# Plasma proteome changes in TCRα-knockout mice three days after intravenous Candida albicans infection

Mice lacking the T-cell receptor alpha chain, and therefore conventional alpha-beta T cells, were injected intravenously with Candida albicans (isolate SC5314) at 8 weeks of age. Plasma was collected 72 hours later and compared with plasma from uninfected knockout mice.

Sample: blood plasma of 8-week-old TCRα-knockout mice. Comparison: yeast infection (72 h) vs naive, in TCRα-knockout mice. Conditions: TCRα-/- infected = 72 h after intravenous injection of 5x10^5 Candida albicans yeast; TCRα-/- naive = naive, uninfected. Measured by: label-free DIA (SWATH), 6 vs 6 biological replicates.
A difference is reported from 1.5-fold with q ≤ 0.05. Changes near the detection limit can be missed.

Of 274 proteins tested, 42 were higher and 22 lower in “TCRα-/- infected” than in “TCRα-/- naive”.

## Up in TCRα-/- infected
* Haptoglobin (Hp) — 63x, 6/6 agree, q=0.002
* Serum amyloid A-2 protein (Saa2) — 61x, 6/6 agree, q=0.0004
* Serum amyloid A-1 protein (Saa1) — 36x, 6/6 agree, q=0.002
* Serum amyloid P-component (Apcs) — 29x, 6/6 agree, q=5e-06
* Alpha-1-acid glycoprotein 2 (Orm2) — 25x, 6/6 agree, q=0.0001
* Serine protease inhibitor A3N (Serpina3n) — 7.8x, 6/6 agree, q=4e-05
* Inter alpha-trypsin inhibitor, heavy chain 4 (Itih4) — 5.7x, 6/6 agree, q=1e-05
* Protein Z-dependent protease inhibitor (Serpina10) — 5.2x, 6/6 agree, q=5e-06
* Alpha-1-acid glycoprotein 1 (Orm1) — 5.1x, 6/6 agree, q=1e-05
* LRRCT domain-containing protein (Lrg1) — 4.5x, 6/6 agree, q=6e-05
* Fibrinogen beta chain (Fgb) — 4.1x, 6/6 agree, q=0.003
* Inter-alpha-trypsin inhibitor heavy chain H3 (Itih3) — 3.9x, 6/6 agree, q=1e-05
* Pyruvate kinase PKM (Pkm) — 3.5x, 6/6 agree, q=0.0004
* Carboxypeptidase B2 (Cpb2) — 3.2x, 6/6 agree, q=3e-05
* Lipopolysaccharide-binding protein (Lbp) — 3x, 6/6 agree, q=0.02
* Hemopexin (Hpx) — 3x, 6/6 agree, q=0.0006
* Fibrinogen gamma chain (Fgg) — 2.6x, 6/6 agree, q=0.008
* Fibrinogen alpha chain (Fga) — 2.5x, 6/6 agree, q=0.01
* Serum amyloid A-4 protein (Saa4) — 2.4x, 6/6 agree, q=6e-05
* Protein AMBP (Ambp) — 2.4x, 6/6 agree, q=5e-05
* Complement factor H (Cfh) — 2.4x, 6/6 agree, q=5e-06
* Apolipoprotein B-100 (Apob) — 2.3x, 6/6 agree, q=0.004
* Coagulation factor VII (F7) — 2.3x, 6/6 agree, q=0.006
* Apolipoprotein C-I (Apoc1) — 2.3x, 6/6 agree, q=0.01
* Apolipoprotein N (Apon) — 2.2x, 6/6 agree, q=0.003
* Coagulation factor IX (F9) — 2.1x, 6/6 agree, q=0.03
* Apolipoprotein E (Apoe) — 2x, 5/6 agree, q=0.03
* Ceruloplasmin (Cp) — 2x, 6/6 agree, q=0.002
* Ribonuclease 4 (Rnase4) — 1.9x, 6/6 agree, q=0.01
* Complement C3 (C3) — 1.8x, 6/6 agree, q=0.001
* Complement C4-B (C4b) — 1.8x, 6/6 agree, q=0.0002
* HMW kininogen-II (Kng2) — 1.7x, 6/6 agree, q=0.01
* Sulfhydryl oxidase 1 (Qsox1) — 1.7x, 6/6 agree, q=0.0009
* Vitronectin (Vtn) — 1.7x, 6/6 agree, q=0.001
* Complement C2 (C2) — 1.6x, 6/6 agree, q=0.03
* Mannose-binding protein A (Mbl1) — 1.6x, 6/6 agree, q=0.005
* Complement C1q subcomponent subunit B (C1qb) — 1.6x, 6/6 agree, q=0.009
* C4b-binding protein (C4bpa) — 1.6x, 5/6 agree, q=0.03
* Complement C1q subcomponent subunit A (C1qa) — 1.6x, 6/6 agree, q=0.008
* Vitamin K-dependent protein C (Proc) — 1.5x, 6/6 agree, q=0.03

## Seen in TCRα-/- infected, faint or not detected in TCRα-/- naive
* Proteoglycan 4 (Prg4) — 6/6 replicates
* Fibrinogen-like protein 1 (Fgl1) — 6/6 replicates

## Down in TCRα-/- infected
* Retinol-binding protein 4 (Rbp4) — 4x, 6/6 agree, q=2e-05
* Mannose-binding protein C (Mbl2) — 3.7x, 6/6 agree, q=0.0004
* Corticosteroid-binding globulin (Serpina6) — 2.8x, 6/6 agree, q=0.0006
* Transthyretin (Ttr) — 2.5x, 6/6 agree, q=0.001
* Leukemia inhibitory factor receptor (Lifr) — 2.4x, 6/6 agree, q=0.0003
* Maltase-glucoamylase (Mgam) — 2.2x, 6/6 agree, q=0.002
* Secreted phosphoprotein 24 (Spp2) — 2x, 5/5 agree, q=0.002
* Afamin (Afm) — 1.8x, 6/6 agree, q=0.001
* Lumican (Lum) — 1.7x, 6/6 agree, q=0.005
* Major urinary protein 17 (Mup17/Mup2) — 1.7x, 6/6 agree, q=0.01
* Complement factor D (Cfd) — 1.7x, 6/6 agree, q=0.001
* Adiponectin (Adipoq) — 1.7x, 6/6 agree, q=0.002
* Carboxylesterase 1C (Ces1c) — 1.6x, 6/6 agree, q=0.002
* C-reactive protein (Crp) — 1.6x, 6/6 agree, q=0.01
* Peptidase inhibitor 16 (Pi16) — 1.6x, 6/6 agree, q=0.03
* N-acetylmuramoyl-L-alanine amidase (Pglyrp2) — 1.6x, 6/6 agree, q=0.001
* Major urinary protein 2 (Mup2) — 1.5x, 6/6 agree, q=0.03
* Extracellular superoxide dismutase [Cu-Zn] (Sod3) — 1.5x, 6/6 agree, q=0.03
* Beta-2-microglobulin (B2m) — 1.5x, 6/6 agree, q=0.0004
* Macrophage colony-stimulating factor 1 receptor (Csf1r) — 1.5x, 6/6 agree, q=0.03
* H-2 class I histocompatibility antigen, Q10 alpha chain (H2-Q10) — 1.5x, 6/6 agree, q=0.001
* Coagulation factor XIII A chain (F13a1) — 1.5x, 6/6 agree, q=0.02

The rises are led by acute-phase reactants: haptoglobin, serum amyloid A-1 and A-2, serum amyloid P and alpha-1-acid glycoprotein 2. Coagulation proteins such as the fibrinogen chains and factors VII and IX also increase. Liver-made transport proteins that typically fall during inflammation, such as retinol-binding protein 4, transthyretin and corticosteroid-binding globulin, go down.